BADH1, Betaine aldehyde dehydrogenase, Glycine max

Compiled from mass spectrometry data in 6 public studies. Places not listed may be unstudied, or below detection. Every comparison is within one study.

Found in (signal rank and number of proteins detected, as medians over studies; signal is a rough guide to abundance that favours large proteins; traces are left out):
* root [#22 of 5500 (1 study)]
* radicle [#130 of 3100 (1 study)]
* alternative protein food [#710 of 4300 (1 study)]
* seed [#710 of 3500 (1 study)]
* leaf [#1500 of 7200 (1 study)]
* tofu [#660 of 1300 (1 study)]

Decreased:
* 50 mM CaCl2 vs water, in radicles of germinating soybean seeds: 2.4-fold (n=3)